Title: RBM22 Pre-mRNA-splicing factor RBM22, Gallus gallus

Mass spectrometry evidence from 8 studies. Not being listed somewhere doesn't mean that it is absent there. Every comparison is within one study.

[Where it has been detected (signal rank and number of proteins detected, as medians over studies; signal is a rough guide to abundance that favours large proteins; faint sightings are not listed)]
bursa of Fabricius (Gallus gallus with Reticuloendotheliosis virus) [no. 380 of 5600 (1 study)]
chondrogenic micromass culture [no. 1200 of 5900 (1 study)]
DT40 cells [no. 1400 of 5100 (2 studies, 1100 to 1800)]
midbrain [no. 1600 of 5800 (1 study)]
brain [no. 3400 of 6300 (1 study)]
liver [no. 3500 of 5300 (1 study)]

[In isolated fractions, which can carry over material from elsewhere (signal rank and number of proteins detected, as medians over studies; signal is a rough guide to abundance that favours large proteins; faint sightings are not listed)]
DT40 cells, chromatin [no. 120 of 4200 (1 study)]

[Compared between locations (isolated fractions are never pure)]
migrasomes (trypsin) vs cell body — Gallus gallus embryo cells — 1.8x lower (n=2)